## ARMC1 (Armadillo repeat-containing protein 1), Gallus gallus

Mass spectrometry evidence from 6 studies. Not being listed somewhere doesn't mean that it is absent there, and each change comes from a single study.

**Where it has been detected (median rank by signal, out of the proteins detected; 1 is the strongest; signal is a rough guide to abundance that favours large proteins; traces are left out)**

• DT40 cells [#2200 of 5100 (2 studies, 1600 to 2900)]
• brain [#2700 of 6300 (1 study)]
• liver [#2400 of 5300 (1 study)]
• midbrain [#3000 of 5800 (1 study)]
• bursa of Fabricius (Gallus gallus with Reticuloendotheliosis virus) [#3800 of 5600 (1 study)]